A-type ATP synthase subunit E (atpE) in Methanococcus maripaludis

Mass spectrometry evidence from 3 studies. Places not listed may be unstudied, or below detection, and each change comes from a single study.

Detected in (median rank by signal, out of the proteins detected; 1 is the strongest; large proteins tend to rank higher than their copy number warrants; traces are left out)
• cultured cells; rank 180 of 730 (3 studies, 79 to 240)
• cultured cells (Methanococcus maripaludis with Desulfovibrio vulgaris); rank 520 of 3000 (1 study)

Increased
• HR2 coculture sample 300 vs ancestral coculture [syntrophic coculture of Methanococcus maripaludis and Desulfovibrio vulgaris]: 2.6× (n=5)
• HR2 coculture sample 1000 vs ancestral coculture [syntrophic coculture of Methanococcus maripaludis and Desulfovibrio vulgaris]: 2.4× (n=5)